Ig-like domain-containing protein (A0A287B626) in Sus scrofa

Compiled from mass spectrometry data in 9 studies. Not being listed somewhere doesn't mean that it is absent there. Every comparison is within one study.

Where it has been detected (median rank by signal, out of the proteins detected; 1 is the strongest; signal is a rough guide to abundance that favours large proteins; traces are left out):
  ileum: #12 of 3300 (1 study)
  proximal colon: #17 of 3500 (1 study)
  cecum: #21 of 3500 (1 study)
  distal colon: #20 of 3200 (1 study)
  ileal contents: #8 of 270 (1 study)
  duodenum: #53 of 3500 (1 study)
  stomach fundus: #65 of 2400 (1 study)
  jejunum: #94 of 3500 (1 study)
  stomach pylorus: #190 of 3000 (1 study)
  breast: #190 of 2200 (1 study)
  heart left ventricle: #740 of 3500 (1 study)
  sperm: #830 of 1800 (1 study)
  endometrium: #1400 of 5100 (1 study)
  kidney: #1400 of 3300 (1 study)

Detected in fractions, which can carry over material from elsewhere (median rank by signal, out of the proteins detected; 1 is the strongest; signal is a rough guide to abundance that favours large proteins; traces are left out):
  milk, extracellular vesicles: #14 of 280 (1 study)

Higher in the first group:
  240 days vs 60 days of age — backfat of Ningxiang barrow pigs — 1.8x (n=3)